Title: ILVBL 2-hydroxyacyl-CoA lyase 2 in Felis catus

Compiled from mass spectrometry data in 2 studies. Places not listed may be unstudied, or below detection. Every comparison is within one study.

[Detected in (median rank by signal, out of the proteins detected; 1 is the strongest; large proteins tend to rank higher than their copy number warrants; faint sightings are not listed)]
- oocytes: no. 510 of 3200 (1 study)
- renal cortex: no. 540 of 2600 (1 study)
- renal medulla: no. 670 of 2400 (1 study)